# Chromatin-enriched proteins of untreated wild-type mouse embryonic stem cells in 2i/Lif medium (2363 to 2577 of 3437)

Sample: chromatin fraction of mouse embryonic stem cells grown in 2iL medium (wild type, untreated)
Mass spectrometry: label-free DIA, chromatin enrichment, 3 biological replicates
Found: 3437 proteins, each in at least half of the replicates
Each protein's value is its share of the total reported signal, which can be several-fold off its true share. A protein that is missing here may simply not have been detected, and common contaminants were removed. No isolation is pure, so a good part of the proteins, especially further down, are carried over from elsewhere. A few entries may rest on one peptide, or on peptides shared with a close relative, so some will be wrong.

2363. Fancd2, Fanconi anemia group D2 protein homolog  13 ppm, known location: nucleus
2364. Fen1, Flap endonuclease 1  13 ppm, known location: nucleus and nucleolus
2365. Nudt16l1, Tudor-interacting repair regulator protein  13 ppm, known location: nucleus
2366. Gps1, COP9 signalosome complex subunit 1  13 ppm, known location: cytoplasm and nucleus
2367. Eral1, GTPase Era, mitochondrial  13 ppm, known location: mitochondrion
2368. Mrps30, Large ribosomal subunit protein mL65  13 ppm, known location: mitochondrion
2369. Iqcb1, IQ calmodulin-binding motif-containing protein 1  13 ppm, known location: cytoplasm and cytoskeleton
2370. Cnot10, CCR4-NOT transcription complex subunit 10  13 ppm, known location: cytoplasm and nucleus
2371. Fam76b, Protein FAM76B  13 ppm, known location: nucleus
2372. Tagln2, Transgelin-2  13 ppm
2373. Dazap1, DAZ-associated protein 1  12 ppm, known location: cytoplasm and nucleus
2374. Zfp984, Zinc finger protein 984  12 ppm
2375. Setd1a, Histone-lysine N-methyltransferase SETD1A  12 ppm, known location: nucleus and chromosome
2376. Chchd3, MICOS complex subunit Mic19  12 ppm, known location: mitochondrion and cytoplasm
2377. Flot1, Flotillin-1  12 ppm, known location: cell membrane and endosome
2378. Cacybp, Calcyclin-binding protein  12 ppm, known location: nucleus and cytoplasm
2379. Sec31a, Protein transport protein Sec31A  12 ppm, known location: cytoplasm and cytoplasmic vesicle
2380. Sgf29, SAGA-associated factor 29  12 ppm, known location: nucleus
2381. Sec62, Translocation protein SEC62  12 ppm, known location: endoplasmic reticulum
2382. Sec14l1, SEC14-like protein 1  12 ppm, known location: cytoplasm and Golgi
2383. Eif3g, Eukaryotic translation initiation factor 3 subunit G  12 ppm, known location: cytoplasm and nucleus
2384. Uqcc1, Ubiquinol-cytochrome c reductase complex assembly factor 1  12 ppm, known location: mitochondrion and cytoplasmic vesicle
2385. Tmem214, Transmembrane protein 214  12 ppm, known location: endoplasmic reticulum
2386. Ube2d3/Ube2d2/Ube2d2b, Ubiquitin-conjugating enzyme E2 D3  12 ppm, known location: cell membrane and endosome membrane
2387. Farsa, Phenylalanine--tRNA ligase alpha subunit  12 ppm, known location: cytoplasm
2388. Maged1, Melanoma-associated antigen D1  12 ppm, known location: nucleus and cytoplasm
2389. Dhx40, Probable ATP-dependent RNA helicase DHX40  12 ppm
2390. Fkbp6, Inactive peptidyl-prolyl cis-trans isomerase FKBP6  12 ppm, known location: cytoplasm and cytosol
2391. Parg, Poly(ADP-ribose) glycohydrolase  12 ppm, known location: nucleus
2392. Lin28b, Protein lin-28 homolog B  12 ppm, known location: nucleus and nucleolus
2393. Birc5, Baculoviral IAP repeat-containing protein 5  12 ppm, known location: cytoplasm and nucleus
2394. Mrpl58, Large ribosomal subunit protein mL62  12 ppm, known location: mitochondrion
2395. Stat3, Signal transducer and activator of transcription 3  12 ppm, known location: cytoplasm and nucleus
2396. Edc3, Enhancer of mRNA-decapping protein 3  12 ppm, known location: cytoplasm and p-body
2397. Lrrc40, Leucine-rich repeat-containing protein 40  12 ppm
2398. Znf568, Zinc finger protein 568  12 ppm, known location: nucleus
2399. Mrps23, Small ribosomal subunit protein mS23  12 ppm, known location: mitochondrion
2400. Il4r, Interleukin-4 receptor subunit alpha  12 ppm, known location: cell membrane and secreted
2401. Zrsr2, U2 small nuclear ribonucleoprotein auxiliary factor 35 kDa subunit-related protein 2  12 ppm, known location: nucleus
2402. Gucy2d, Guanylate cyclase D  12 ppm, known location: cell projection and cilium membrane
2403. Cox4i1, Cytochrome c oxidase subunit 4 isoform 1, mitochondrial  12 ppm, known location: mitochondrion
2404. Rest, RE1-silencing transcription factor  12 ppm, known location: nucleus and cytoplasm
2405. Itprid2, Protein ITPRID2  12 ppm, known location: cytoplasm
2406. Fkbp9, Peptidyl-prolyl cis-trans isomerase FKBP9  12 ppm, known location: endoplasmic reticulum
2407. Cep43, Centrosomal protein 43  12 ppm, known location: cytoplasm and cytoskeleton
2408. Spic, Transcription factor Spi-C  12 ppm, known location: nucleus
2409. Sbno1, Protein strawberry notch homolog 1  12 ppm, known location: nucleus
2410. Bcl2l14, Apoptosis facilitator Bcl-2-like protein 14  12 ppm, known location: cytoplasm
2411. Fbxo46, F-box only protein 46  12 ppm
2412. Zfp407, Zinc finger protein 407  12 ppm
2413. Babam2, BRISC and BRCA1-A complex member 2  12 ppm, known location: cytoplasm and nucleus
2414. Cul4a, Cullin-4A  12 ppm
2415. 2900026A02Rik, RIKEN cDNA 2900026A02 gene  12 ppm
2416. Knl1, Outer kinetochore KNL1 complex subunit KNL1  12 ppm, known location: nucleus and chromosome
2417. Ktn1, Kinectin  12 ppm, known location: endoplasmic reticulum
2418. Uggt1, UDP-glucose:glycoprotein glucosyltransferase 1  12 ppm, known location: endoplasmic reticulum
2419. Itpr3, Inositol 1,4,5-trisphosphate-gated calcium channel ITPR3  12 ppm, known location: endoplasmic reticulum and cytoplasmic vesicle
2420. Afdn, Afadin  12 ppm, known location: cell junction and adherens junction
2421. Zfp646, Zinc finger protein 646  12 ppm
2422. Eif4g2, Eukaryotic translation initiation factor 4 gamma 2  12 ppm
2423. Pdxdc1, Pyridoxal-dependent decarboxylase domain-containing protein 1  12 ppm
2424. Spmip7, Protein SPMIP7  12 ppm
2425. Sp3, Transcription factor Sp3  12 ppm, known location: nucleus and pml body
2426. Ccdc14, Coiled-coil domain-containing protein 14  12 ppm, known location: cytoplasm and cytoskeleton
2427. Senp2, Sentrin-specific protease 2  12 ppm, known location: nucleus and nuclear pore complex
2428. Eloc, Elongin-C  12 ppm, known location: nucleus
2429. Dap3, Small ribosomal subunit protein mS29  12 ppm, known location: mitochondrion
2430. Znf496, Zinc finger protein 496  12 ppm, known location: nucleus
2431. Ppp2r1b, Serine/threonine-protein phosphatase 2A 65 kDa regulatory subunit A beta isoform  12 ppm
2432. Dlat, Dihydrolipoyllysine-residue acetyltransferase component of pyruvate dehydrogenase complex, mitochondrial  12 ppm, known location: mitochondrion
2433. Hdlbp, Vigilin  12 ppm, known location: cytoplasm and nucleus
2434. Ranbp10, Ran-binding protein 10  12 ppm, known location: cytoplasm and nucleus
2435. 1810009A15Rik, RIKEN cDNA 1810009A15 gene  12 ppm
2436. Cenpf, Centromere protein F  12 ppm
2437. Eif3b, Eukaryotic translation initiation factor 3 subunit B  12 ppm, known location: cytoplasm and stress granule
2438. Hmgcs1, Hydroxymethylglutaryl-CoA synthase, cytoplasmic  12 ppm, known location: cytoplasm
2439. Wdr26, WD repeat-containing protein 26  12 ppm, known location: cytoplasm and nucleus
2440. Gfm1, Elongation factor G, mitochondrial  12 ppm, known location: mitochondrion
2441. Zzz3, ZZ-type zinc finger-containing protein 3  12 ppm, known location: nucleus
2442. Arf6, ADP-ribosylation factor 6  12 ppm, known location: cytoplasm and cytosol
2443. Prkar2a, cAMP-dependent protein kinase type II-alpha regulatory subunit  12 ppm, known location: cytoplasm and cell membrane
2444. Mybl2, Myb-related protein B  12 ppm, known location: nucleus
2445. Cdkn2aipnl, CDKN2AIP N-terminal-like protein  12 ppm
2446. Lpcat1, Lysophosphatidylcholine acyltransferase 1  12 ppm, known location: endoplasmic reticulum and Golgi
2447. Luzp1, Leucine zipper protein 1  11 ppm, known location: cytoplasm and cytoskeleton
2448. Rbm47, RNA-binding protein 47  11 ppm, known location: nucleus and cytoplasm
2449. Mllt1, Btk-PH-domain binding protein  11 ppm
2450. Aimp2, Aminoacyl tRNA synthase complex-interacting multifunctional protein 2  11 ppm, known location: cytoplasm and cytosol
2451. Acaa2, 3-ketoacyl-CoA thiolase, mitochondrial  11 ppm, known location: mitochondrion
2452. Fgf4, Fibroblast growth factor 4  11 ppm, known location: secreted
2453. Kat14, Cysteine-rich protein 2-binding protein  11 ppm, known location: nucleus and cytoplasm
2454. Tk1, Thymidine kinase, cytosolic  11 ppm, known location: cytoplasm
2455. Tipin, TIMELESS-interacting protein  11 ppm, known location: cytoplasm and nucleus
2456. Znf513, Zinc finger protein 513  11 ppm, known location: nucleus
2457. Pmpcb, Mitochondrial-processing peptidase subunit beta  11 ppm, known location: mitochondrion
2458. Nelfa, Negative elongation factor A  11 ppm, known location: nucleus
2459. Ssbp1, Single-stranded DNA-binding protein  11 ppm
2460. Fpgs, Folylpolyglutamate synthase, mitochondrial  11 ppm, known location: mitochondrion and cytoplasm
2461. Ckap4, Cytoskeleton-associated protein 4  11 ppm, known location: endoplasmic reticulum and cell membrane
2462. Vrk2, Serine/threonine-protein kinase VRK2  11 ppm, known location: cytoplasm and endoplasmic reticulum
2463. Zfp988, Zinc finger protein 988  11 ppm
2464. Gna11, Guanine nucleotide-binding protein subunit alpha-11  11 ppm, known location: cell membrane and cytoplasm
2465. Ing1, Inhibitor of growth protein 1  11 ppm, known location: nucleus
2466. Ncstn, Nicastrin  11 ppm, known location: membrane and cytoplasmic vesicle membrane
2467. Trmt2a, tRNA (uracil-5-)-methyltransferase homolog A  11 ppm, known location: cytoplasm and cytosol
2468. Ankhd1, Ankyrin repeat and KH domain containing 1  11 ppm
2469. Ino80c, INO80 complex subunit C  11 ppm, known location: nucleus
2470. Hmmr, Hyaluronan mediated motility receptor  11 ppm, known location: cell surface and cytoplasm
2471. Flnc, Filamin-C  11 ppm, known location: cytoplasm and membrane
2472. Eif3a, Eukaryotic translation initiation factor 3 subunit A  11 ppm, known location: cytoplasm and cytoskeleton
2473. Prpf39, Pre-mRNA-processing factor 39  11 ppm, known location: nucleus
2474. Ggcx, Gamma-glutamyl carboxylase  11 ppm
2475. 4930522L14Rik, RIKEN cDNA 4930522L14 gene  11 ppm
2476. Dtl, Denticleless protein homolog  11 ppm, known location: nucleus and cytoplasm
2477. Psme3, Proteasome activator complex subunit 3  11 ppm, known location: nucleus and cytoplasm
2478. Pgam1, Phosphoglycerate mutase 1  11 ppm
2479. Hacd3, Very-long-chain (3R)-3-hydroxyacyl-CoA dehydratase 3  11 ppm, known location: endoplasmic reticulum
2480. Rab6a, Ras-related protein Rab-6A  11 ppm, known location: Golgi and cytoplasmic vesicle
2481. Psma1, Proteasome subunit alpha type-1  11 ppm, known location: cytoplasm and nucleus
2482. Tet2, Methylcytosine dioxygenase TET2  11 ppm, known location: nucleus and chromosome
2483. Mogs, Mannosyl-oligosaccharide glucosidase  11 ppm, known location: endoplasmic reticulum
2484. Neil1, Endonuclease 8-like 1  11 ppm, known location: cytoplasm and cytoskeleton
2485. Spin2c, Spindlin-2C  11 ppm, known location: nucleus
2486. Ap1g1, AP-1 complex subunit gamma-1  11 ppm, known location: Golgi and cytoplasmic vesicle
2487. Slc6a2, Sodium-dependent noradrenaline transporter  11 ppm, known location: cell membrane and cell projection
2488. Grpel1, GrpE protein homolog 1, mitochondrial  11 ppm, known location: mitochondrion
2489. Metap2, Methionine aminopeptidase 2  11 ppm, known location: cytoplasm
2490. Isy1, Pre-mRNA-splicing factor ISY1 homolog  11 ppm, known location: nucleus
2491. Nid1, Nidogen-1  11 ppm, known location: secreted and extracellular space
2492. Exoc3, Exocyst complex component 3  11 ppm, known location: cytoplasm and perinuclear region
2493. Mrps27, Small ribosomal subunit protein mS27  11 ppm, known location: cytoplasm and mitochondrion
2494. Nucks1, Nuclear ubiquitous casein and cyclin-dependent kinase substrate 1  11 ppm, known location: nucleus and chromosome
2495. Dbf4, Protein DBF4 homolog A  11 ppm, known location: nucleus
2496. Atp1a3/Atp1a2, Sodium/potassium-transporting ATPase subunit alpha-3  11 ppm, known location: cell membrane
2497. Epb41l2, Band 4.1-like protein 2  11 ppm, known location: cytoplasm and cytoskeleton
2498. Bag1, BAG family molecular chaperone regulator 1  11 ppm, known location: nucleus and cytoplasm
2499. Tmx2, Thioredoxin-related transmembrane protein 2  11 ppm, known location: endoplasmic reticulum and mitochondrion
2500. Tomm40, Mitochondrial import receptor subunit TOM40 homolog  11 ppm, known location: mitochondrion
2501. Slc25a16, Solute carrier family 25 member 16  11 ppm, known location: mitochondrion
2502. Mtss1, Protein MTSS 1  11 ppm, known location: cytoplasm and cytoskeleton
2503. Atp5mk, ATP synthase F(0) complex subunit k, mitochondrial  11 ppm, known location: mitochondrion
2504. Srp14, Signal recognition particle 14 kDa protein  11 ppm, known location: cytoplasm
2505. Ube2v1, Ubiquitin-conjugating enzyme E2 variant 1  11 ppm, known location: nucleus
2506. Brd9, Bromodomain-containing protein 9  11 ppm, known location: nucleus
2507. Hnrnph2, Heterogeneous nuclear ribonucleoprotein H2  11 ppm, known location: nucleus and nucleoplasm
2508. Atp13a1, Endoplasmic reticulum transmembrane helix translocase  11 ppm, known location: endoplasmic reticulum
2509. Plekha2, Pleckstrin homology domain-containing family A member 2  11 ppm, known location: cytoplasm and cell membrane
2510. Copg1, Coatomer subunit gamma-1  11 ppm, known location: cytoplasm and cytosol
2511. Cep44, Centrosomal protein of 44 kDa  11 ppm, known location: cytoplasm and cytoskeleton
2512. Custos, Protein CUSTOS  11 ppm, known location: nucleus
2513. Klhl15, Kelch-like protein 15  11 ppm, known location: nucleus
2514. Anxa7, Annexin A7  11 ppm
2515. Gdi1, Rab GDP dissociation inhibitor alpha  11 ppm, known location: cytoplasm and Golgi
2516. Zfp444, Zinc finger protein 444  11 ppm
2517. Aldh1a7/Aldh1a1, Aldehyde dehydrogenase, cytosolic 1  11 ppm, known location: cytoplasm
2518. Gins4, DNA replication complex GINS protein SLD5  11 ppm, known location: nucleus and chromosome
2519. Misp3, MISP family member 3  11 ppm
2520. Stag3, Cohesin subunit SA-3  11 ppm, known location: nucleus and chromosome
2521. Ezhip, EZH inhibitory protein  11 ppm, known location: nucleus and cytoplasm
2522. Ywhab, 14-3-3 protein beta/alpha  11 ppm, known location: cytoplasm and melanosome
2523. Kif14, Kinesin-like protein KIF14  11 ppm, known location: nucleus and cytoplasm
2524. Dmtn, Dematin  11 ppm, known location: cytoplasm and cytosol
2525. Tubgcp3, Gamma-tubulin complex component 3  11 ppm, known location: cytoplasm and cytoskeleton
2526. Yif1b, Protein YIF1B  11 ppm, known location: endoplasmic reticulum and Golgi
2527. Pik3r4, Phosphoinositide 3-kinase regulatory subunit 4  11 ppm, known location: late endosome and cytoplasmic vesicle
2528. Kdm4b, Lysine-specific demethylase 4B  11 ppm, known location: nucleus
2529. Kmt2d, Histone-lysine N-methyltransferase 2D  10 ppm, known location: nucleus
2530. Daxx, Death domain-associated protein 6  10 ppm, known location: cytoplasm and nucleus
2531. Naa50, N-alpha-acetyltransferase 50  10 ppm, known location: cytoplasm and nucleus
2532. Huwe1, E3 ubiquitin-protein ligase HUWE1  10 ppm, known location: cytoplasm and nucleus
2533. Lsm11, U7 snRNA-associated Sm-like protein LSm11  10 ppm, known location: nucleus
2534. Unc45a, Protein unc-45 homolog A  10 ppm, known location: cytoplasm and perinuclear region
2535. Emc8, ER membrane protein complex subunit 8  10 ppm, known location: endoplasmic reticulum
2536. Pip4k2c, Phosphatidylinositol 5-phosphate 4-kinase type-2 gamma  10 ppm, known location: endoplasmic reticulum and cytoplasm
2537. Zc3hc1, Zinc finger C3HC-type protein 1  10 ppm, known location: nucleus
2538. Kidins220, Kinase D-interacting substrate of 220 kDa  10 ppm
2539. Ttll12, Tubulin--tyrosine ligase-like protein 12  10 ppm, known location: cytoplasm and midbody
2540. Mcf2, Mcf.2 transforming sequence  10 ppm
2541. Mrpl40, Large ribosomal subunit protein mL40  10 ppm, known location: mitochondrion
2542. Mical1, [F-actin]-monooxygenase MICAL1  10 ppm, known location: cytoplasm and cytoskeleton
2543. Pced1b, PC-esterase domain-containing protein 1B  10 ppm
2544. Mcmbp, Mini-chromosome maintenance complex-binding protein  10 ppm, known location: nucleus
2545. Slc16a1, Monocarboxylate transporter 1  10 ppm, known location: cell membrane and basolateral cell membrane
2546. Clock, Circadian locomoter output cycles protein kaput  10 ppm, known location: nucleus and cytoplasm
2547. Card10, Caspase recruitment domain-containing protein 10  10 ppm
2548. Mis12, Protein MIS12 homolog  10 ppm, known location: chromosome and centromere
2549. Rtf2, Replication termination factor 2  10 ppm, known location: chromosome
2550. Dpysl2, Dihydropyrimidinase-related protein 2  10 ppm, known location: cytoplasm and cytosol
2551. Setd5, Histone-lysine N-methyltransferase SETD5  10 ppm, known location: nucleus and chromosome
2552. Kirrel1, Kin of IRRE-like protein 1  10 ppm, known location: cell membrane
2553. Got2, Aspartate aminotransferase, mitochondrial  10 ppm, known location: mitochondrion and cell membrane
2554. Kmt2c, Histone-lysine N-methyltransferase 2C  10 ppm, known location: nucleus
2555. Gja1, Gap junction alpha-1 protein  10 ppm, known location: cell membrane and cell junction
2556. Mlh1, DNA mismatch repair protein Mlh1  10 ppm, known location: nucleus and chromosome
2557. Zbtb21, Zinc finger and BTB domain containing 21  10 ppm
2558. Ppfibp1, Liprin-beta-1  10 ppm, known location: cytoplasm and cell cortex
2559. Taf12, Transcription initiation factor TFIID subunit 12  10 ppm, known location: nucleus
2560. Znf451, E3 SUMO-protein ligase ZNF451  10 ppm, known location: nucleus and pml body
2561. Rhox5, Homeobox protein Rhox5  10 ppm, known location: nucleus
2562. Rev3l, DNA polymerase zeta catalytic subunit  10 ppm, known location: nucleus
2563. Timm21, Mitochondrial import inner membrane translocase subunit Tim21  10 ppm, known location: mitochondrion
2564. Cluh, Clustered mitochondria protein homolog  10 ppm, known location: cytoplasm and cytoplasmic granule
2565. Nfyc, Nuclear transcription factor Y subunit gamma  10 ppm, known location: nucleus
2566. Ostc, Oligosaccharyltransferase complex subunit OSTC  10 ppm, known location: endoplasmic reticulum and membrane
2567. Mthfd2, Bifunctional methylenetetrahydrofolate dehydrogenase/cyclohydrolase, mitochondrial  10 ppm, known location: mitochondrion
2568. Rfx5, DNA-binding protein Rfx5  10 ppm, known location: nucleus
2569. Cwc27, Spliceosome-associated protein CWC27 homolog  10 ppm, known location: nucleus
2570. Snx2, Sorting nexin-2  10 ppm, known location: early endosome membrane and cell projection
2571. Prr14l, Proline rich 14-like  10 ppm
2572. Gart, Trifunctional purine biosynthetic protein adenosine-3  10 ppm
2573. Tmem131, Transmembrane protein 131  10 ppm, known location: membrane
2574. Cstf2, Cleavage stimulation factor subunit 2  10 ppm, known location: nucleus
2575. Impa2, Inositol monophosphatase 2  10 ppm, known location: cytoplasm
2576. Nfe2l1, Endoplasmic reticulum membrane sensor NFE2L1  10 ppm, known location: endoplasmic reticulum and nucleus
2577. Ndufs1, NADH-ubiquinone oxidoreductase 75 kDa subunit, mitochondrial  10 ppm, known location: mitochondrion